# Danio rerio lect2.2 (Leukocyte cell-derived chemotaxin-2)

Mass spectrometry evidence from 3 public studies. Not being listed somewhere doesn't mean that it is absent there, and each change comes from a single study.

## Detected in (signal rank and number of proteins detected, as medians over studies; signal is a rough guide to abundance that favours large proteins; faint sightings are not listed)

- PAC2 cells [rank 1400 of 6400 (1 study)]
- liver [rank 2100 of 5200 (1 study)]
- sperm [rank 3300 of 4700 (1 study)]

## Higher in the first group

- day 14 (stationary phase) vs day 8 (exponential phase), in zebrafish PAC2 embryonic cell line cultured cells: 2.4× (n=4)
- day 28 (late stationary phase) vs day 4 (early exponential phase), in zebrafish PAC2 embryonic cell line cultured cells: 3.6× (n=3)
- day 18 (early stationary phase) vs day 7 (mid-exponential phase), in zebrafish PAC2 embryonic cell line cultured cells: 3.8× (n=3)